Bordetella pertussis BP2306, Sodium:alanine symporter

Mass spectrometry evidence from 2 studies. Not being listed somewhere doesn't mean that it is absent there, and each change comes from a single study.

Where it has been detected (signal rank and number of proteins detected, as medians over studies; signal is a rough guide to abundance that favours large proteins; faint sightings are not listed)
* cultured cells; #1600 of 2300 (1 study)

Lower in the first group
* Bordetella pertussis Tohama I cultured in Steiner-Scholte medium; iron-depleted vs iron-replete medium, wild type: quantified only in WT iron-replete (n=4)
* Bordetella pertussis Tohama I cultured in Steiner-Scholte medium; iron-depleted vs iron-replete medium, hfq mutant: quantified only in hfq mutant iron-replete (n=4)